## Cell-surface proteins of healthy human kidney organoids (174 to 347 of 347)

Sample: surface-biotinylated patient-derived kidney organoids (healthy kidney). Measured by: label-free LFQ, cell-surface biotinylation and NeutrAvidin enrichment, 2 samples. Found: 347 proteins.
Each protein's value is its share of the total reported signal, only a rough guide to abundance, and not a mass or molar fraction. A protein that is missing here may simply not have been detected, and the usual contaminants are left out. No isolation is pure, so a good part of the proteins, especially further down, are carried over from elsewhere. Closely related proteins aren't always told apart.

- PLXNA1 Plexin-A1 [Q9UIW2]: 320 ppm
- ATP2B4 Plasma membrane calcium-transporting ATPase 4 [P23634]: 310 ppm
- ROR2 Tyrosine-protein kinase transmembrane receptor ROR2 [Q01974]: 310 ppm
- CD2AP CD2-associated protein [Q9Y5K6]: 300 ppm
- PLXNB1 Plexin-B1 [O43157]: 300 ppm
- ITGA1 Integrin alpha-1 [P56199]: 300 ppm
- LRP1 Prolow-density lipoprotein receptor-related protein 1 [Q07954]: 300 ppm
- RAB25 Ras-related protein Rab-25 [P57735]: 290 ppm
- SLC1A5 Neutral amino acid transporter B(0) [Q15758]: 280 ppm
- SLC7A5 Large neutral amino acids transporter small subunit 1 [Q01650]: 270 ppm
- FLOT1 Flotillin-1 [O75955]: 260 ppm
- PTPRF Receptor-type tyrosine-protein phosphatase F [P10586]: 260 ppm
- SIGIRR Single Ig IL-1-related receptor [Q6IA17]: 260 ppm
- PCDH7 Protocadherin-7 [O60245]: 250 ppm
- EFNB1 Ephrin-B1 [P98172]: 250 ppm
- SLC12A2 Solute carrier family 12 member 2 [P55011]: 250 ppm
- TNFRSF10B Tumor necrosis factor receptor superfamily member 10B [O14763]: 250 ppm
- MELTF Melanotransferrin [P08582]: 240 ppm
- NDRG1 Protein NDRG1 [Q92597]: 240 ppm
- VEZT Vezatin [Q9HBM0]: 240 ppm
- NIBAN1 Protein Niban 1 [Q9BZQ8]: 230 ppm
- KIRREL1 Kin of IRRE-like protein 1 [Q96J84]: 220 ppm
- SLCO4A1 Solute carrier organic anion transporter family member 4A1 [Q96BD0]: 210 ppm
- TNFRSF10A Tumor necrosis factor receptor superfamily member 10A [O00220]: 210 ppm
- KARS1 Lysine--tRNA ligase [Q15046]: 210 ppm
- CDH6 Cadherin-6 [P55285]: 210 ppm
- MYLK Myosin light chain kinase, smooth muscle [Q15746]: 200 ppm
- CPAMD8 C3 and PZP-like alpha-2-macroglobulin domain-containing protein 8 [Q8IZJ3]: 200 ppm
- SDK1 Protein sidekick-1 [Q7Z5N4]: 200 ppm
- EPHA1 Ephrin type-A receptor 1 [P21709]: 200 ppm
- SNAP23 Synaptosomal-associated protein 23 [O00161]: 190 ppm
- RALA Ras-related protein Ral-A [P11233]: 190 ppm
- CELSR2 Cadherin EGF LAG seven-pass G-type receptor 2 [Q9HCU4]: 190 ppm
- NECTIN3 Nectin-3 [Q9NQS3]: 190 ppm
- OSBP Oxysterol-binding protein 1 [P22059]: 190 ppm
- IL6ST Interleukin-6 receptor subunit beta [P40189]: 190 ppm
- SLC33A1 Acetyl-coenzyme A transporter 1 [O00400]: 180 ppm
- MOSPD2 Motile sperm domain-containing protein 2 [Q8NHP6]: 180 ppm
- SLC12A7 Solute carrier family 12 member 7 [Q9Y666]: 180 ppm
- NPC1 NPC intracellular cholesterol transporter 1 [O15118]: 180 ppm
- CGN Cingulin [Q9P2M7]: 180 ppm
- EPHA4 Ephrin type-A receptor 4 [P54764]: 180 ppm
- CELSR1 Cadherin EGF LAG seven-pass G-type receptor 1 [Q9NYQ6]: 170 ppm
- TMED1 Transmembrane emp24 domain-containing protein 1 [Q13445]: 170 ppm
- EPHB4 Ephrin type-B receptor 4 [P54760]: 160 ppm
- SLC25A5 ADP/ATP translocase 2 [P05141]: 160 ppm
- CDH13 Cadherin-13 [P55290]: 160 ppm
- FADS2 Acyl-CoA 6-desaturase [O95864]: 160 ppm
- SVIL Supervillin [O95425]: 160 ppm
- ERBIN Erbin [Q96RT1]: 150 ppm
- PXDN Peroxidasin homolog [Q92626]: 150 ppm
- TJP1 Tight junction protein 1 [Q07157]: 150 ppm
- ENTPD3 Ectonucleoside triphosphate diphosphohydrolase 3 [O75355]: 150 ppm
- FAM234A Protein FAM234A [Q9H0X4]: 140 ppm
- OSBPL3 Oxysterol-binding protein-related protein 3 [Q9H4L5]: 140 ppm
- ATRN Attractin [O75882]: 130 ppm
- ANO6 Anoctamin-6 [Q4KMQ2]: 120 ppm
- DDR1 Epithelial discoidin domain-containing receptor 1 [Q08345]: 120 ppm
- AGPAT3 1-acyl-sn-glycerol-3-phosphate acyltransferase gamma [Q9NRZ7]: 120 ppm
- TGFBR2 TGF-beta receptor type-2 [P37173]: 120 ppm
- SPINT2 Kunitz-type protease inhibitor 2 [O43291]: 120 ppm
- STXBP3 Syntaxin-binding protein 3 [O00186]: 120 ppm
- PPFIBP1 Liprin-beta-1 [Q86W92]: 120 ppm
- TNKS1BP1 182 kDa tankyrase-1-binding protein [Q9C0C2]: 110 ppm
- MISP Mitotic interactor and substrate of PLK1 [Q8IVT2]: 110 ppm
- SEMA4D Semaphorin-4D [Q92854]: 110 ppm
- ARF4 ADP-ribosylation factor 4 [P18085]: 100 ppm
- DSP Desmoplakin [P15924]: 100 ppm
- NECTIN4 Nectin-4 [Q96NY8]: 100 ppm
- EPN2 Epsin-2 [O95208]: 100 ppm
- SLC12A4 Solute carrier family 12 member 4 [Q9UP95]: 100 ppm
- SCARB1 SCARB1 protein (Scavenger receptor class B member 1) [B7ZKQ9]: 99 ppm
- TTYH3 Protein tweety homolog 3 [Q9C0H2]: 98 ppm
- INSR Insulin receptor [P06213]: 97 ppm
- SRC Proto-oncogene tyrosine-protein kinase Src [P12931]: 94 ppm
- AGRN_Tr Agrin [A0A494C0G5]: 93 ppm
- RAB8B Ras-related protein Rab-8B [Q92930]: 89 ppm
- ADGRE5 Adhesion G protein-coupled receptor E5 [P48960]: 87 ppm
- OSMR Oncostatin-M-specific receptor subunit beta [Q99650]: 86 ppm
- DBNL Drebrin-like protein [Q9UJU6]: 85 ppm
- CDH2 Cadherin-2 [P19022]: 84 ppm
- TMEM87B Transmembrane protein 87B [Q96K49]: 82 ppm
- CNTNAP3/CNTNAP3B Contactin-associated protein-like 3 [Q9BZ76]: 80 ppm
- MARCKS Myristoylated alanine-rich C-kinase substrate [P29966]: 79 ppm
- NCAM2 Neural cell adhesion molecule 2 [O15394]: 78 ppm
- PRPH Peripherin [P41219]: 77 ppm
- MERTK Tyrosine-protein kinase Mer [Q12866]: 76 ppm
- NCAM1 Neural cell adhesion molecule 1 [P13591]: 76 ppm
- ICAM5 Intercellular adhesion molecule 5 [Q9UMF0]: 75 ppm
- NECTIN1 Nectin-1 [Q15223]: 74 ppm
- RHOB Rho-related GTP-binding protein RhoB [P62745]: 74 ppm
- SLC6A15 Sodium-dependent neutral amino acid transporter B(0)AT2 [Q9H2J7]: 73 ppm
- RAB23 Ras-related protein Rab-23 [Q9ULC3]: 72 ppm
- MRC2 C-type mannose receptor 2 [Q9UBG0]: 72 ppm
- NF2 Merlin [P35240]: 72 ppm
- ERBB3 Receptor tyrosine-protein kinase erbB-3 [P21860]: 71 ppm
- CNTNAP1 Contactin-associated protein 1 [P78357]: 71 ppm
- CNNM3 Metal transporter CNNM3 [Q8NE01]: 71 ppm
- SLC44A1 Choline transporter-like protein 1 [Q8WWI5]: 70 ppm
- BICD2 Protein bicaudal D homolog 2 [Q8TD16]: 70 ppm
- GGT7 Glutathione hydrolase 7 [Q9UJ14]: 69 ppm
- ARF6 ADP-ribosylation factor 6 [P62330]: 69 ppm
- STX8 Syntaxin-8 [Q9UNK0]: 69 ppm
- TTLL12 Tubulin--tyrosine ligase-like protein 12 [Q14166]: 68 ppm
- ECSCR Endothelial cell-specific chemotaxis regulator [Q19T08]: 68 ppm
- NRCAM Neuronal cell adhesion molecule [Q92823]: 68 ppm
- ADGRL2 Adhesion G protein-coupled receptor L2 [O95490]: 67 ppm
- CACNA2D1 Voltage-dependent calcium channel subunit alpha-2/delta-1 [P54289]: 67 ppm
- ULBP3 UL16-binding protein 3 [Q9BZM4]: 66 ppm
- AP2A1 AP-2 complex subunit alpha-1 [O95782]: 65 ppm
- TESC Calcineurin B homologous protein 3 [Q96BS2]: 65 ppm
- SLC31A1 High affinity copper uptake protein 1 [O15431]: 63 ppm
- CADM4 Cell adhesion molecule 4 [Q8NFZ8]: 63 ppm
- PTPRS Receptor-type tyrosine-protein phosphatase S [Q13332]: 63 ppm
- TRPV2 Transient receptor potential cation channel subfamily V member 2 [Q9Y5S1]: 62 ppm
- ADGRE2 Adhesion G protein-coupled receptor E2 [Q9UHX3]: 62 ppm
- ANK3 Ankyrin-3 [Q12955]: 62 ppm
- TEK Angiopoietin-1 receptor [Q02763]: 62 ppm
- SUSD2 Sushi domain-containing protein 2 [Q9UGT4]: 62 ppm
- ROBO1 Roundabout homolog 1 [Q9Y6N7]: 62 ppm
- FLRT2 Leucine-rich repeat transmembrane protein FLRT2 [O43155]: 62 ppm
- ENG Endoglin [P17813]: 61 ppm
- FGFR1 Fibroblast growth factor receptor 1 [P11362]: 61 ppm
- NRP2 Neuropilin-2 [O60462]: 61 ppm
- CHL1 Neural cell adhesion molecule L1-like protein [O00533]: 60 ppm
- ITGA7 Integrin alpha-7 [Q13683]: 60 ppm
- CLCN3 H(+)/Cl(-) exchange transporter 3 [P51790]: 60 ppm
- ANK2 Ankyrin 2 [A0A5F9ZH30]: 60 ppm
- GAP43 Neuromodulin [P17677]: 59 ppm
- NTM/OPCML Neurotrimin [Q9P121]: 58 ppm
- NCAM1_Tr Neural cell adhesion molecule 1 [A0A0D9SF30]: 58 ppm
- MBLAC2 Acyl-coenzyme A thioesterase MBLAC2 [Q68D91]: 58 ppm
- SLC39A14 Metal cation symporter ZIP14 [Q15043]: 58 ppm
- TM9SF4 Transmembrane 9 superfamily member 4 [Q92544]: 57 ppm
- FGFR2 Fibroblast growth factor receptor 2 [P21802]: 57 ppm
- IL27RA Interleukin-27 receptor subunit alpha [Q6UWB1]: 56 ppm
- NEGR1 Neuronal growth regulator 1 [Q7Z3B1]: 56 ppm
- CLMP CXADR-like membrane protein [Q9H6B4]: 55 ppm
- DPYSL2 Dihydropyrimidinase-related protein 2 [Q16555]: 55 ppm
- JAM3 Junctional adhesion molecule C [Q9BX67]: 55 ppm
- IFNAR1 Interferon alpha/beta receptor 1 [P17181]: 55 ppm
- ANTXR2 Anthrax toxin receptor 2 [P58335]: 54 ppm
- S100A13 Protein S100-A13 [Q99584]: 53 ppm
- SLC30A1 Proton-coupled zinc antiporter SLC30A1 [Q9Y6M5]: 53 ppm
- JPT2 Jupiter microtubule associated homolog 2 [Q9H910]: 52 ppm
- ULBP2 UL16-binding protein 2 [Q9BZM5]: 52 ppm
- CSPG4 Chondroitin sulfate proteoglycan 4 [Q6UVK1]: 52 ppm
- LRP8 Low-density lipoprotein receptor-related protein 8 [Q14114]: 51 ppm
- FZD7 Frizzled-7 [O75084]: 51 ppm
- MIF Macrophage migration inhibitory factor [P14174]: 51 ppm
- ATP1A3 Sodium/potassium-transporting ATPase subunit alpha-3 [P13637]: 51 ppm
- PLS3 Plastin-3 [P13797]: 51 ppm
- PROCR Endothelial protein C receptor [Q9UNN8]: 51 ppm
- NPR2 Atrial natriuretic peptide receptor 2 [P20594]: 50 ppm
- SLC26A2 Sulfate transporter [P50443]: 50 ppm
- CA14 Carbonic anhydrase 14 [Q9ULX7]: 49 ppm
- PPP1CA Serine/threonine-protein phosphatase PP1-alpha catalytic subunit [P62136]: 48 ppm
- BMPR2 Bone morphogenetic protein receptor type-2 [Q13873]: 48 ppm
- CD34 Hematopoietic progenitor cell antigen CD34 [P28906]: 48 ppm
- CD70 CD70 antigen [P32970]: 48 ppm
- QSOX2 Sulfhydryl oxidase 2 [Q6ZRP7]: 48 ppm
- SLC29A1 Equilibrative nucleoside transporter 1 [Q99808]: 48 ppm
- CLDN3 Claudin-3 [O15551]: 48 ppm
- BTN3A1 Butyrophilin subfamily 3 member A1 [O00481]: 47 ppm
- THY1 Thy-1 membrane glycoprotein [P04216]: 47 ppm
- ATIC Bifunctional purine biosynthesis protein ATIC [P31939]: 45 ppm
- CD163 Scavenger receptor cysteine-rich type 1 protein M130 [Q86VB7]: 44 ppm
- NHERF1 Na(+)/H(+) exchange regulatory cofactor NHE-RF1 [O14745]: 43 ppm
- CDC42EP4 Cdc42 effector protein 4 [Q9H3Q1]: 43 ppm
- PLAUR Urokinase plasminogen activator surface receptor [Q03405]: 42 ppm
- GAPVD1 GTPase-activating protein and VPS9 domain-containing protein 1 [Q14C86]: 41 ppm
- SLITRK5 SLIT and NTRK-like protein 5 [O94991]: 40 ppm
- CD274 Programmed cell death 1 ligand 1 [Q9NZQ7]: 38 ppm
- CD109 CD109 antigen [Q6YHK3]: 37 ppm